## Chlamydomonas reinhardtii CHLRE_07g318750v5 Phosphoribosylformylglycinamidine cyclo-ligase

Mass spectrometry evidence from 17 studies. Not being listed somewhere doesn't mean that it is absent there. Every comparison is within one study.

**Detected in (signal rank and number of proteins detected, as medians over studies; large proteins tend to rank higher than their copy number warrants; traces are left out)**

* cultured cells	#480 of 2300 (15 studies, middle half 400 to 540)

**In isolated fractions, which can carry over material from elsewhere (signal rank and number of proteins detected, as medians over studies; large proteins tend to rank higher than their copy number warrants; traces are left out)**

* cultured cells, membranes	#300 of 1800 (1 study)

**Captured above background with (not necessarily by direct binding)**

* HA-tagged uS3 pull-down (chloramphenicol) vs wild-type untagged control pull-down — anti-HA pull-downs from Chlamydomonas reinhardtii cells — quantified only in uS3 chloramphenicol (n=3)